Effect of p38 MAPK inhibition on the left ventricular phosphoproteome of guinea pigs with aortic constriction plus isoproterenol heart failure

Guinea pigs with heart failure induced by ascending aortic constriction and daily isoproterenol infusions were given either no further treatment or continuous SB, an inhibitor of p38 MAP kinase, at 0.5 mg/kg/day by osmotic pump. p38 is a stress-activated kinase implicated in cardiac hypertrophy, inflammation and remodelling. Phosphopeptides from left ventricular free wall were enriched on titanium dioxide and compared between the two groups with isobaric tags.

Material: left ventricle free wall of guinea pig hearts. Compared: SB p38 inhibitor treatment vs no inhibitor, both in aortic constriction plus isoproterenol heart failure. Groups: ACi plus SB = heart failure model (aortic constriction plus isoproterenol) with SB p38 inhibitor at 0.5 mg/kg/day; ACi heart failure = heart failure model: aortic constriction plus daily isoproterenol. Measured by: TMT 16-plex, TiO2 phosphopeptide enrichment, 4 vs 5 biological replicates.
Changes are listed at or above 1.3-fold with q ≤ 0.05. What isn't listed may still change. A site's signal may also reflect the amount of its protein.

Of 3564 phosphorylation sites compared, 31 were higher and 97 lower in “ACi plus SB” than in “ACi heart failure”.

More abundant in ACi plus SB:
  Nav1 S1041 – neuron navigator 1 isoform X1 [XP_003474888.2]	2.4x, 4/4 agree
  Rabgef1 S143 – rab5 GDP/GTP exchange factor isoform X1 [XP_013003711.1]	2.1x, 4/4 agree
  Esyt2 T524 – extended synaptotagmin-2 [XP_023420833.1]	2.1x, 4/4 agree
  Ppp1r14a S26 – protein phosphatase 1 regulatory subunit 14A [XP_003467191.3]	2x, 4/4 agree
  Csdc2 S47 – cold shock domain-containing protein C2 [XP_003470433.2]	2x, 4/4 agree
  Synpo S492 – synaptopodin isoform X1 [XP_003477404.1]	1.9x, 4/4 agree
  Tppp S161 – tubulin polymerization-promoting protein [XP_003462148.1]	1.9x, 4/4 agree
  Sh3pxd2a S421 – SH3 and PX domain-containing protein 2A isoform X1 [XP_003474992.1]	1.9x, 4/4 agree
  Wdr7 T926 – WD repeat-containing protein 7 [XP_013012629.1]	1.8x, 4/4 agree
  Synpo S527 – synaptopodin isoform X1 [XP_003477404.1]	1.6x, 4/4 agree
  Fhod3 S1529 – FH1/FH2 domain-containing protein 3 [XP_013012627.1]	1.6x, 4/4 agree
  Agfg1 T177 – arf-GAP domain and FG repeat-containing protein 1 isoform X1 [XP_013013105.1]	1.6x, 4/4 agree
  Ranbp10 S365 – ran-binding protein 10 [XP_003472196.2]	1.6x, 4/4 agree
  Fxr2 S446 – fragile X mental retardation syndrome-related protein 2 [XP_003466298.1]	1.5x, 4/4 agree
  Trip12 S1016 – E3 ubiquitin-protein ligase TRIP12 [XP_023422794.1]	1.5x, 4/4 agree
  Bag3 T286 – BAG family molecular chaperone regulator 3 isoform X1 [XP_005008142.1]	1.5x, 4/4 agree
  Cend1 T54 – cell cycle exit and neuronal differentiation protein 1 [XP_004999573.1]	1.5x, 4/4 agree
  Xrcc1 S450 – DNA repair protein XRCC1 isoform X1 [XP_005001363.2]	1.5x, 4/4 agree
  Lpin1 S155 – phosphatidate phosphatase LPIN1 isoform X1 [XP_012999903.1]	1.5x, 4/4 agree
  Cep170 S379 – centrosomal protein of 170 kDa [XP_003474283.1]	1.5x, 4/4 agree
  Lmod2 S515 – leiomodin-2 [XP_013013934.1]	1.5x, 4/4 agree
  Heatr6 S643 – HEAT repeat-containing protein 6 [XP_003469514.2]	1.5x, 4/4 agree
  Sun1 S48 – SUN domain-containing protein 1 isoform X1 [XP_005003795.1]	1.4x, 4/4 agree
  Osbpl11 S182 – oxysterol-binding protein-related protein 11 isoform X1 [XP_003477093.1]	1.4x, 4/4 agree
  Sh3pxd2a S406 – SH3 and PX domain-containing protein 2A isoform X1 [XP_003474992.1]	1.4x, 4/4 agree
  Lmod2 S390 – leiomodin-2 [XP_013013934.1]	1.4x, 4/4 agree
  Myo18b S2369 – unconventional myosin-XVIIIb isoform X1 [XP_012997646.1]	1.4x, 4/4 agree
  Mapk8ip3 S594 – C-Jun-amino-terminal kinase-interacting protein 3 isoform X1 [XP_012997063.1]	1.4x, 4/4 agree
  Sh3pxd2a S998 – SH3 and PX domain-containing protein 2A isoform X1 [XP_003474992.1]	1.4x, 4/4 agree
  Wdr7 S935 – WD repeat-containing protein 7 [XP_013012629.1]	1.3x, 4/4 agree
  Akap5 S81 – A-kinase anchor protein 5 [XP_005004824.1]	1.3x, 4/4 agree

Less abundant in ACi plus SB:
  Smtn S669 – smoothelin isoform X5 [XP_012997261.1]	4.5x, 4/4 agree
  Arhgap17 S162 – rho GTPase-activating protein 17 isoform X1 [XP_012997224.1]	3.9x, 4/4 agree
  Hspb6 S16 – heat shock protein beta-6 [XP_003467263.1]	3.9x, 4/4 agree
  Sorbs1 S863 – sorbin and SH3 domain-containing protein 1 [XP_023417271.1]	3.9x, 4/4 agree
  Arhgap17 T164 – rho GTPase-activating protein 17 isoform X1 [XP_012997224.1]	3.9x, 4/4 agree
  Smtn S670 – smoothelin isoform X5 [XP_012997261.1]	3.6x, 4/4 agree
  LOC100735341 S466 – xin actin-binding repeat-containing protein 1 [XP_023418359.1]	3.4x, 4/4 agree
  Ssr3 S105 – translocon-associated protein subunit gamma [XP_003476357.1]	2.8x, 4/4 agree
  Cul4a S10 – cullin-4A [XP_003477616.1]	2.8x, 4/4 agree
  Retreg3 S33 – reticulophagy regulator 3 [XP_003467043.2]	2.8x, 4/4 agree
  Crip2 S104 – cysteine-rich protein 2 isoform X1 [XP_003463166.1]	2.6x, 4/4 agree
  Myot S497 – myotilin [XP_003473319.3]	2.6x, 4/4 agree
  Smtn S667 – smoothelin isoform X5 [XP_012997261.1]	2.6x, 4/4 agree
  Prrc2c S866 – protein PRRC2C [XP_003474786.2]	2.5x, 4/4 agree
  Des S440 – desmin [XP_003464043.1]	2.5x, 4/4 agree
  Mapre2 S227 – microtubule-associated protein RP/EB family member 2 isoform X1 [XP_003474133.1]	2.5x, 4/4 agree
  Specc1 S313 – cytospin-B isoform X1 [XP_005002126.1]	2.5x, 4/4 agree
  Abraxas2 S407 – BRISC complex subunit Abraxas 2 [XP_012999083.2]	2.4x, 4/4 agree
  Zswim8 S48 – zinc finger SWIM domain-containing protein 8 isoform X1 [XP_013012156.1]	2.4x, 4/4 agree
  Tagln2 S163 – transgelin-2 [XP_003466717.2]	2.4x, 4/4 agree
  Map7d1 S389 – MAP7 domain-containing protein 1 isoform X1 [XP_013009420.1]	2.4x, 4/4 agree
  Wdr44 S162 – WD repeat-containing protein 44 [XP_003467646.1]	2.4x, 4/4 agree
  Nebl S732 – nebulette isoform X3 [XP_023418229.1]	2.3x, 4/4 agree
  Gphn S340 – gephyrin [XP_005004834.1]	2.3x, 4/4 agree
  Myot S498 – myotilin [XP_003473319.3]	2.3x, 4/4 agree
  Ablim1 S297 – actin-binding LIM protein 1 isoform X1 [XP_013013679.1]	2.3x, 4/4 agree
  Sorbs1 S625 – sorbin and SH3 domain-containing protein 1 [XP_023417271.1]	2.3x, 4/4 agree
  Ttn S33528 – titin [XP_023416909.1]	2.2x, 4/4 agree
  Kifap3 S102 – kinesin-associated protein 3 [XP_005008548.1]	2.2x, 4/4 agree
  Dsp S2231 – desmoplakin [XP_003468876.1]	2.2x, 4/4 agree
  Whamm S461 – WASP homolog-associated protein with actin, membranes and microtubules [XP_023423272.1]	2.2x, 4/4 agree
  Tbc1d23 S466 – TBC1 domain family member 23 isoform X1 [XP_003469290.2]	2.1x, 4/4 agree
  Pdlim1 S187 – PDZ and LIM domain protein 1 [XP_003479807.1]	2.1x, 4/4 agree
  Snta1 S200 – alpha-1-syntrophin [XP_003467854.1]	2.1x, 4/4 agree
  Prkaa1 S352 – 5'-AMP-activated protein kinase catalytic subunit alpha-1 [XP_023421027.1]	2.1x, 4/4 agree
  Ablim1 S280 – actin-binding LIM protein 1 isoform X1 [XP_013013679.1]	2.1x, 4/4 agree
  Tbc1d1 S507 – TBC1 domain family member 1 isoform X1 [XP_005004539.1]	2x, 4/4 agree
  LOC111753302 S115 – xin actin-binding repeat-containing protein 1-like [XP_023418376.1]	2x, 4/4 agree
  Acbd5 S332 – acyl-CoA-binding domain-containing protein 5 isoform X1 [XP_013000467.1]	2x, 4/4 agree
  Fxr2 S452 – fragile X mental retardation syndrome-related protein 2 [XP_003466298.1]	2x, 4/4 agree
  Map2k4 S64 – dual specificity mitogen-activated protein kinase kinase 4 [XP_013004135.1]	2x, 4/4 agree
  Fxr2 S438 – fragile X mental retardation syndrome-related protein 2 [XP_003466298.1]	1.9x, 4/4 agree
  Kif21a S980 – kinesin-like protein KIF21A [XP_013004741.1]	1.9x, 4/4 agree
  LOC111753302 S592 – xin actin-binding repeat-containing protein 1-like [XP_023418376.1]	1.9x, 4/4 agree
  Pde2a S892 – cGMP-dependent 3',5'-cyclic phosphodiesterase isoform X4 [XP_005000795.1]	1.9x, 4/4 agree
  Mrc2 S1651 – C-type mannose receptor 2 isoform X1 [XP_005002025.2]	1.9x, 4/4 agree
  Capzb S292 – F-actin-capping protein subunit beta isoform X1 [XP_023421499.1]	1.9x, 4/4 agree
  Slc38a1 S52 – sodium-coupled neutral amino acid transporter 1 [XP_013014746.1]	1.9x, 4/4 agree
  Sec22b S137 – vesicle-trafficking protein SEC22b [XP_003479325.1]	1.8x, 4/4 agree
  Map7d1 S393 – MAP7 domain-containing protein 1 isoform X1 [XP_013009420.1]	1.8x, 4/4 agree
  Wdr44 S219 – WD repeat-containing protein 44 [XP_003467646.1]	1.8x, 4/4 agree
  Pkp2 S135 – plakophilin-2 [XP_003466810.1]	1.8x, 4/4 agree
  Prob1 S260 – proline-rich basic protein 1 [XP_005008510.1]	1.8x, 4/4 agree
  Sorbs2 S960 – sorbin and SH3 domain-containing protein 2 [XP_013007101.1]	1.8x, 4/4 agree
  Cttn S458 – src substrate cortactin isoform X1 [XP_003468377.1]	1.7x, 4/4 agree
  Akap1 S106 – A-kinase anchor protein 1, mitochondrial isoform X1 [XP_013004940.1]	1.7x, 4/4 agree
  Hspb1 S15 – heat shock protein beta-1 [XP_003470158.1]	1.7x, 4/4 agree
  Nebl S855 – nebulette isoform X3 [XP_023418229.1]	1.7x, 4/4 agree
  Nebl S856 – nebulette isoform X3 [XP_023418229.1]	1.7x, 4/4 agree
  Th S19 – tyrosine 3-monooxygenase [XP_003468387.1]	1.7x, 4/4 agree
  Eif4b S424 – eukaryotic translation initiation factor 4B isoform X2 [XP_013014613.1]	1.6x, 4/4 agree
  Smtn S657 – smoothelin isoform X5 [XP_012997261.1]	1.6x, 4/4 agree
  Svil S301 – supervillin isoform X10 [XP_023420446.1]	1.6x, 4/4 agree
  CUNH10orf71 T296 – uncharacterized protein C10orf71 homolog [XP_003466110.1]	1.6x, 4/4 agree
  Nebl T861 – nebulette isoform X3 [XP_023418229.1]	1.6x, 4/4 agree
  Sorbs1 S487 – sorbin and SH3 domain-containing protein 1 [XP_023417271.1]	1.6x, 4/4 agree
  Usp24 S1217 – ubiquitin carboxyl-terminal hydrolase 24 [XP_023418325.1]	1.6x, 4/4 agree
  Pgrmc2 S104 – membrane-associated progesterone receptor component 2 [XP_005006834.1]	1.6x, 4/4 agree
  Vim S71 – vimentin [NP_001166511.1]	1.6x, 4/4 agree
  Ablim1 S404 – actin-binding LIM protein 1 isoform X1 [XP_013013679.1]	1.6x, 4/4 agree
  Nebl T858 – nebulette isoform X3 [XP_023418229.1]	1.6x, 4/4 agree
  Cdk16 S160 – cyclin-dependent kinase 16 isoform X1 [XP_012999759.1]	1.6x, 4/4 agree
  Zfyve16 S882 – zinc finger FYVE domain-containing protein 16 isoform X1 [XP_003479524.2]	1.6x, 4/4 agree
  Ablim1 S278 – actin-binding LIM protein 1 isoform X1 [XP_013013679.1]	1.6x, 4/4 agree
  Kank2 S385 – KN motif and ankyrin repeat domain-containing protein 2 isoform X1 [XP_013005551.1]	1.5x, 4/4 agree
  Itga3 S1039 – integrin alpha-3 isoform X2 [XP_005002448.1]	1.5x, 4/4 agree
  Cmya5 S2414 – cardiomyopathy-associated protein 5 [XP_013002078.1]	1.5x, 4/4 agree
  Cmya5 S147 – cardiomyopathy-associated protein 5 [XP_013002078.1]	1.5x, 4/4 agree
  Casp7 S22 – caspase-7 isoform X1 [XP_013013905.1]	1.5x, 4/4 agree
  Akap13 S1522 – A-kinase anchor protein 13 [XP_023423264.1]	1.5x, 4/4 agree
  Coro6 S424 – coronin-6 isoform X4 [XP_005003617.1]	1.5x, 4/4 agree
  Ciapin1 S311 – anamorsin [XP_003472116.1]	1.5x, 4/4 agree
  Nfib S264 – nuclear factor 1 B-type isoform X2 [XP_013010505.1]	1.5x, 4/4 agree
  Dopey2 S1017 – protein dopey-2 [XP_003464024.1]	1.5x, 4/4 agree
  Sf3b2 S343 – splicing factor 3B subunit 2 isoform X1 [XP_003468132.1]	1.5x, 4/4 agree
  Ctnnb1 S552 – catenin beta-1 [XP_003477049.1]	1.4x, 4/4 agree
  Sorbs2 S959 – sorbin and SH3 domain-containing protein 2 [XP_013007101.1]	1.4x, 4/4 agree
  Plcb3 S537 – 1-phosphatidylinositol 4,5-bisphosphate phosphodiesterase beta-3 isoform X1 [XP_003468206.1]	1.4x, 4/4 agree
  Tns1 S785 – tensin-1 [XP_023415935.1]	1.4x, 4/4 agree
  Ermp1 S54 – endoplasmic reticulum metallopeptidase 1 [XP_003472227.1]	1.4x, 4/4 agree
  Ufl1 S784 – E3 UFM1-protein ligase 1 [XP_023419851.1]	1.4x, 4/4 agree
  Rasal2 S1012 – ras GTPase-activating protein nGAP isoform X1 [XP_013013411.1]	1.4x, 4/4 agree
  Filip1 S138 – filamin-A-interacting protein 1 [XP_003477952.2]	1.4x, 4/4 agree
  Phldb2 S477 – pleckstrin homology-like domain family B member 1 isoform X1 [XP_023421976.1]	1.4x, 4/4 agree
  Smtn S749 – smoothelin isoform X5 [XP_012997261.1]	1.3x, 4/4 agree
  Dmd S3552 – dystrophin [XP_013002422.1]	1.3x, 4/4 agree
  Ppp1r12b S505 – protein phosphatase 1 regulatory subunit 12B isoform X1 [XP_023422903.1]	1.3x, 4/4 agree

Sites lowered by the inhibitor include Hspb6 S16, Sorbs1, Arhgap17, myotilin, Xirp1 and several smoothelin sites. Sites raised by treatment include synaptopodin, leiomodin-2, Bag3 and Lpin1. Site levels were not adjusted for parent protein abundance, so changes may reflect protein abundance as well as phosphorylation.